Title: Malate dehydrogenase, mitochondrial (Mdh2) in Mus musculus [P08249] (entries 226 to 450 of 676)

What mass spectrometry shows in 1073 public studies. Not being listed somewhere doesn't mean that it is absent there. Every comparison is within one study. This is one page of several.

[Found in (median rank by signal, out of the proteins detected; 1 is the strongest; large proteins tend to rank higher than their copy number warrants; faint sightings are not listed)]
- cortical astrocytes | no. 73 of 3900 (2 studies, 30 to 120)
- AML cells | no. 88 of 5600 (1 study)
- CD4+ T cells | no. 92 of 6100 (9 studies, middle half 64 to 100)
- T-cell blasts | no. 76 of 4100 (1 study)
- embryonic fibroblasts | no. 84 of 4800 (26 studies, middle half 46 to 100)
- immortalized bone marrow-derived macrophages | no. 80 of 4400 (5 studies, 51 to 100)
- neural stem cells | no. 72 of 3600 (4 studies, 24 to 95)
- MII oocytes | no. 74 of 3800 (4 studies, 50 to 120)
- forebrain excitatory neurons | no. 83 of 4700 (1 study)
- colon tuft cells | no. 35 of 830 (1 study)
- thoracic aorta | no. 81 of 4400 (2 studies, 79 to 83)
- glomerular endothelial cells | no. 78 of 4000 (1 study)
- peritoneal mast cells | no. 85 of 4700 (1 study)
- natural killer cells | no. 84 of 4600 (2 studies, 79 to 90)
- cochlea | no. 45 of 1300 (1 study)
- embryo | no. 92 of 5400 (2 studies, 75 to 110)
- alveolar macrophages | no. 80 of 4000 (1 study)
- bone marrow-derived dendritic cells | no. 68 of 2900 (2 studies, 46 to 91)
- epididymal white adipose tissue | no. 90 of 4800 (5 studies, 34 to 120)
- hematopoietic stem cells | no. 51 of 1500 (3 studies, 24 to 77)
- lung neutrophils | no. 82 of 4000 (2 studies, 46 to 120)
- somites | no. 110 of 7500 (1 study)
- bone marrow | no. 68 of 2600 (5 studies, 30 to 170)
- blood basophils | no. 82 of 3700 (1 study)
- PMJ2-R cells | no. 26 of 370 (1 study)
- gonadal white adipose tissue | no. 44 of 1000 (1 study)
- anterior presomitic mesoderm | no. 120 of 7500 (1 study)
- lung | no. 96 of 5000 (22 studies, middle half 60 to 140)
- morula | no. 68 of 2400 (4 studies, 59 to 89)
- flexor digitorum brevis muscle | no. 56 of 1700 (1 study)
- granulosa cells | no. 78 of 3200 (1 study)
- cortical GFP-negative cells | no. 88 of 3900 (2 studies, 45 to 130)
- RIL-175 cells | no. 62 of 1900 (1 study)
- embryo head | no. 120 of 7400 (1 study)
- monocytic MDSCs | no. 63 of 1900 (1 study)
- muscle stem cells | no. 110 of 5900 (2 studies, 47 to 180)
- Hoxb8-FL cells | no. 75 of 2600 (1 study)
- cultured microglia | no. 120 of 7000 (1 study)
- peritoneal exudate cells | no. 100 of 4700 (1 study)
- Pfa1 cells | no. 95 of 4100 (1 study)
- embryonic heart ventricle | no. 34 of 500 (1 study)
- TtT/GF cells | no. 68 of 2000 (1 study)
- full-grown oocytes | no. 88 of 3200 (2 studies, 81 to 94)
- small mesenteric artery | no. 51 of 1100 (1 study)
- leukemia stem cells | no. 120 of 6100 (2 studies, 87 to 160)
- aorta | no. 83 of 2800 (6 studies, 48 to 340)
- splenic CD4+ T cells | no. 65 of 1700 (1 study)
- embryonic stem cells | no. 110 of 4900 (26 studies, middle half 74 to 150)
- oocytes and preimplantation embryos | no. 82 of 2600 (1 study)
- seminal vesicle | no. 38 of 560 (1 study)
- small cell lung cancer cells | no. 120 of 5700 (1 study)
- lymph node T cells | no. 140 of 7000 (1 study)
- 2-cell embryo | no. 70 of 1800 (2 studies, 67 to 74)
- posterior presomitic mesoderm | no. 140 of 7400 (1 study)
- bone marrow monocytes | no. 110 of 4100 (1 study)
- 1-cell embryo | no. 74 of 2000 (2 studies, 73 to 76)
- BMA3.1A7 cells | no. 120 of 5500 (1 study)
- pericytes | no. 120 of 5000 (1 study)
- oocytes | no. 76 of 2000 (9 studies, middle half 55 to 130)
- primary hepatocytes | no. 120 of 4900 (2 studies, 33 to 210)
- superior mesenteric artery | no. 86 of 2400 (1 study)
- heart endothelial cells | no. 50 of 820 (1 study)
- 8-cell embryo | no. 76 of 1900 (4 studies, 50 to 93)
- naive CD4+ T cells | no. 100 of 3500 (4 studies, 50 to 240)
- liver endothelial cells | no. 110 of 4100 (1 study)
- 4-cell embryo | no. 75 of 1700 (4 studies, 60 to 96)
- B16-F10 cells | no. 160 of 7400 (1 study)
- trachea | no. 65 of 1300 (1 study)
- sciatic nerve | no. 140 of 5500 (6 studies, 52 to 370)
- retinal progenitor cells | no. 130 of 4700 (1 study)
- prostate | no. 100 of 3100 (2 studies, 83 to 120)
- pluripotent stem cells | no. 160 of 7000 (1 study)
- pancreatic epithelial cells | no. 140 of 5400 (1 study)
- skeletal muscle endothelial cells | no. 54 of 810 (1 study)
- forepaw | no. 110 of 3500 (1 study)
- rod photoreceptors | no. 62 of 1100 (1 study)
- blood myeloid cells | no. 150 of 6000 (1 study)
- bone marrow stromal cells | no. 55 of 800 (1 study)
- induced regulatory T cells | no. 120 of 3800 (1 study)
- inhibitory forebrain neurons | no. 120 of 3800 (1 study)
- round spermatids | no. 150 of 6100 (2 studies, 150 to 160)
- colonic mucus | no. 77 of 1500 (1 study)
- KPK cells | no. 120 of 3700 (1 study)
- neocortex | no. 140 of 5100 (1 study)
- metaphase II oocytes | no. 82 of 1600 (1 study)
- back skin | no. 120 of 3600 (1 study)
- head | no. 160 of 5800 (1 study)
- paw skin | no. 170 of 6900 (2 studies, 150 to 200)
- pelvis | no. 170 of 6100 (1 study)
- skin | no. 110 of 2600 (4 studies, 95 to 310)
- abscess interface (Mus musculus with Staphylococcus aureus) | no. 100 of 2200 (1 study)
- J774A.1 cells | no. 120 of 3200 (2 studies, 76 to 170)
- pre-B cells | no. 120 of 3000 (2 studies, 83 to 160)
- pancreatic cancer cells | no. 190 of 7100 (1 study)
- bone marrow-derived macrophages | no. 140 of 3600 (13 studies, middle half 75 to 190)
- somatosensory cortex | no. 37 of 250 (1 study)
- hepatocellular carcinoma tumor | no. 78 of 1100 (1 study)
- skin fibroblasts | no. 170 of 5400 (1 study)
- forearm bone | no. 190 of 6400 (1 study)
- lacrimal gland | no. 91 of 1500 (1 study)
- tail tendon | no. 120 of 2300 (1 study)
- activated CD4+ T cells | no. 170 of 4600 (2 studies, 150 to 190)
- lens | no. 140 of 3100 (2 studies, 130 to 150)
- lung endothelial cells | no. 77 of 900 (1 study)
- Th2 cells | no. 220 of 7200 (2 studies, 210 to 230)
- lung tumor-derived cells | no. 110 of 1800 (1 study)
- alveolar type 2 cells | no. 160 of 3700 (1 study)
- MC3T3 cells | no. 59 of 480 (1 study)
- pancreas | no. 140 of 2700 (5 studies, 60 to 320)
- femur | no. 170 of 3700 (2 studies, 120 to 220)
- bone marrow-derived macrophages (Mus musculus with Mycobacterium avium) | no. 130 of 2100 (1 study)
- skeletal muscle fibers | no. 110 of 1500 (3 studies, 14 to 180)
- Paneth cells | no. 190 of 4600 (1 study)
- bone marrow myeloid cells | no. 50 of 300 (1 study)
- kidney abscess (Mus musculus with Staphylococcus aureus) | no. 130 of 2100 (1 study)
- E0771 cells | no. 230 of 6000 (1 study)
- Paneth cells (Mus musculus with Salmonella enterica) | no. 200 of 4600 (1 study)
- tendon | no. 150 of 2300 (3 studies, 44 to 410)
- calvaria | no. 210 of 4600 (1 study)
- carotid artery | no. 54 of 300 (1 study)
- periodontal ligament | no. 70 of 500 (1 study)
- cortical cultures | no. 170 of 2700 (2 studies, 16 to 320)
- mast cells | no. 280 of 6600 (1 study)
- bone marrow inflammatory monocytes | no. 280 of 6700 (1 study)
- humerus | no. 55 of 240 (1 study)
- pancreatic cancer organoids | no. 260 of 5100 (1 study)
- neural progenitor cells | no. 190 of 2400 (3 studies, 130 to 290)
- peripheral nerve | no. 220 of 2900 (1 study)
- saliva | no. 210 of 2700 (1 study)
- aortic arch | no. 170 of 1700 (3 studies, 51 to 210)
- nucleus pulposus | no. 280 of 4300 (1 study)
- cardiac endothelial cells | no. 200 of 2100 (1 study)
- spinal cord macrophages | no. 410 of 8400 (1 study)
- feces (microbial community with Mus musculus) | no. 110 of 530 (2 studies, 60 to 150)
- cornea (Mus musculus with Homo sapiens) | no. 140 of 830 (1 study)
- mammary tumor cells | no. 270 of 2800 (2 studies, 140 to 410)
- intestinal villus | no. 170 of 1000 (1 study)
- J774A.1 cells (Mus musculus with Mycobacterium smegmatis) | no. 100 of 390 (1 study)
- dendritic cells | no. 140 of 560 (1 study)
- J774A.1 macrophages | no. 60 of 98 (1 study)
- dorsal root ganglion macrophages | no. 280 of 1900 (1 study)
- cornea | no. 210 of 1000 (2 studies, 140 to 280)
- urinary catheter (Mus musculus with Enterococcus faecalis) | no. 78 of 140 (1 study)
- myeloid-derived suppressor cells | no. 130 of 340 (1 study)
- brain interstitial fluid | no. 170 of 510 (1 study)
- intestinal smooth muscle | no. 250 of 960 (1 study)
- synovial fluid | no. 370 of 2000 (1 study)
- intestinal crypts | no. 510 of 3800 (2 studies, 220 to 800)
- bronchoalveolar lavage fluid | no. 370 of 1900 (2 studies, 330 to 400)
- cecal submucosal edema | no. 390 of 2100 (1 study)
- urine | no. 220 of 640 (3 studies, 160 to 300)
- feces (Mus musculus with microbial community) | no. 120 of 170 (1 study)
- lens fiber cells | no. 470 of 2300 (1 study)
- pancreatic ductal adenocarcinoma xenograft (Homo sapiens with Mus musculus) | no. 550 of 2800 (1 study)
- tear fluid | no. 460 of 1300 (2 studies, 380 to 540)
- mammary xenograft tumor (Homo sapiens with Mus musculus) | no. 1300 of 8100 (1 study)
- cerebrospinal fluid | no. 580 of 1500 (6 studies, 350 to 1200)
- feces | no. 600 of 990 (1 study)
- blood plasma | no. 640 of 1100 (5 studies, 480 to 910)
- cecal contents (microbial community with Mus musculus) | no. 850 of 1800 (1 study)
- intestinal crypt (Paneth cell-enriched) | no. 640 of 1000 (1 study)

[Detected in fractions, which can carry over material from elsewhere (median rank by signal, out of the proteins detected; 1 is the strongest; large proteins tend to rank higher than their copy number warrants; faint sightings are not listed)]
- kidney tubular epithelial cells, mitochondria | no. 3 of 1400 (1 study)
- brain, mitochondria | no. 4 of 2400 (3 studies, 2 to 6)
- brown adipocytes, mitochondria | no. 5 of 3200 (1 study)
- cerebellar neurons, axons | no. 3 of 1100 (1 study)
- prefrontal cortex, synaptic membranes | no. 5 of 3100 (1 study)
- brain, mitochondrial-derived vesicles | no. 2 of 330 (1 study)
- brain microvessels, microvascular fragments | no. 12 of 9100 (1 study)
- cortical neuron soma, soma | no. 11 of 5800 (1 study)
- striatum, synaptic mitochondria | no. 5 of 1000 (1 study)
- small intestinal epithelial cells, membranes | no. 14 of 6400 (1 study)
- cerebellum, synaptic membranes | no. 10 of 3000 (1 study)
- GT1-7 cells, light organelle pellet | no. 11 of 3500 (1 study)
- heart, mitochondria | no. 6 of 890 (16 studies, middle half 4 to 8)
- bone marrow, membranes | no. 20 of 8500 (1 study)
- retina photoreceptor segments, photoreceptor segments | no. 12 of 3000 (1 study)
- skeletal muscle, mitochondria | no. 4 of 340 (3 studies, 1 to 26)
- synaptosomes | no. 10 of 2300 (2 studies, 8 to 13)
- hippocampus, P2 membrane fraction | no. 12 of 2900 (1 study)
- C2C12 cells, cytoplasm | no. 19 of 6900 (1 study)
- small intestine, extracellular vesicles | no. 7 of 900 (1 study)
- splenic dendritic cells, intracellular compartment | no. 9 of 1500 (1 study)
- brain and spinal cord, myelin | no. 16 of 4400 (1 study)
- cerebral cortex, synaptosomes | no. 20 of 6400 (2 studies, 16 to 23)
- hippocampus, synaptosomes | no. 16 of 3900 (6 studies, 6 to 59)
- kidney, mitochondria | no. 9 of 1100 (2 studies, 8 to 10)
- brown adipose tissue, mitochondria | no. 9 of 1100 (7 studies, 5 to 23)
- GT1-7 cells, mitochondria | no. 16 of 3400 (1 study)
- heart left ventricle, soluble fraction | no. 17 of 3800 (1 study)
- hippocampus, synaptic membranes | no. 16 of 2900 (1 study)
- inferior colliculus, synaptosome-enriched P2 fraction | no. 23 of 4700 (1 study)
- striatum, synaptosomes | no. 22 of 4300 (2 studies, 20 to 24)
- skeletal muscle, soluble fraction | no. 19 of 3100 (1 study)
- cortical neurons, axons | no. 12 of 1100 (1 study)
- striatum, synaptic membranes | no. 21 of 2700 (2 studies, 11 to 31)
- gastrocnemius muscle, soluble fraction | no. 27 of 4300 (1 study)
- frontal cortex, synaptosomes | no. 23 of 3000 (1 study)
- gonadal white adipocytes, culture medium | no. 35 of 6900 (1 study)
- intestinal organoids, mitochondria | no. 22 of 2700 (1 study)
- primary hepatocytes, insoluble fraction | no. 20 of 2200 (1 study)
- cerebral cortex, synaptoneurosomes | no. 32 of 5500 (2 studies, 5 to 59)
- cortical neuron neurites, neurites | no. 30 of 4500 (1 study)
- dental epithelium, nucleus | no. 20 of 2000 (1 study)
- brain, synaptic vesicles | no. 26 of 3100 (1 study)
- cerebral cortex, synaptic membranes | no. 16 of 1100 (1 study)
- primary hepatocytes, culture medium | no. 26 of 2900 (1 study)
- Neuro-2a cells, soluble fraction | no. 18 of 1300 (1 study)
- hepatic stellate cells, membranes | no. 34 of 3900 (1 study)
- striatum synaptosomes, synaptosomes | no. 29 of 2500 (1 study)
- mesothelial cells, membranes | no. 46 of 6000 (1 study)
- skeletal muscle, cytosol | no. 23 of 1500 (1 study)
- liver, cytoplasm | no. 53 of 6600 (1 study)
- kidney, nuclear extract | no. 57 of 7200 (1 study)
- heart, membranes | no. 42 of 3800 (2 studies, 34 to 50)
- RAW264.7 cells, extracellular vesicles | no. 21 of 930 (1 study)
- liver, mitochondria | no. 28 of 1600 (9 studies, middle half 23 to 58)
- brain, membranes | no. 42 of 3700 (4 studies, 2 to 97)
- cerebral cortex, synaptic fraction | no. 32 of 1700 (1 study)
- striatum, crude synaptosomes | no. 23 of 830 (1 study)
- embryonic fibroblasts, membranes | no. 49 of 3700 (1 study)
- kidney, extracted fraction | no. 40 of 2300 (1 study)
- cerebral cortex, cytosol | no. 79 of 8200 (1 study)
- hippocampus, soluble fraction | no. 34 of 1500 (1 study)
- brain, synaptosomes | no. 38 of 1800 (1 study)
- liver, membranes | no. 53 of 3500 (1 study)